# SUMO1 (Small ubiquitin-related modifier 1) in Arabidopsis thaliana

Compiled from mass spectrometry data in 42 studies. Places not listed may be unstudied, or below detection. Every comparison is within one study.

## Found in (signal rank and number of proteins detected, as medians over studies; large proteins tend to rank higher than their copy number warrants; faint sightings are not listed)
* mature pollen: rank 200 of 3700 (1 study)
* cultured cells: rank 320 of 3500 (3 studies, 290 to 950)
* cell suspension culture: rank 730 of 4800 (1 study)
* seed: rank 1200 of 7800 (1 study)
* dry seed: rank 1100 of 2800 (1 study)
* seedling: rank 1400 of 4500 (14 studies, middle half 1000 to 1900)
* shoot: rank 1500 of 4400 (3 studies, 1400 to 3200)
* root: rank 1900 of 6600 (5 studies, 930 to 4200)
* leaf: rank 1200 of 2700 (8 studies, middle half 1100 to 1400)
* leaf epidermis: rank 1600 of 3700 (1 study)
* whole plant: rank 2100 of 4800 (4 studies, 1000 to 5400)

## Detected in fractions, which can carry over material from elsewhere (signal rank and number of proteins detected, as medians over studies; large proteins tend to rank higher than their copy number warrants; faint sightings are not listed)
* leaf, apoplastic fluid: rank 340 of 1300 (1 study)
* leaf apoplast, apoplastic fluid (Arabidopsis thaliana with Albugo laibachii): rank 460 of 2000 (1 study)
* leaf apoplast, apoplastic fluid: rank 480 of 1800 (1 study)
* leaf apoplast, apoplastic fluid (Arabidopsis thaliana with Albugo candida): rank 560 of 2000 (1 study)
* hypocotyl, cytosol: rank 760 of 2900 (1 study)

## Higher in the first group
* 48 h vs 26 h after imbibition [seeds of Arabidopsis thaliana Col-0]: 2.9x (n=3)
* 72 h vs 48 h after imbibition [seeds of Arabidopsis thaliana Col-0]: 2.6x (n=3)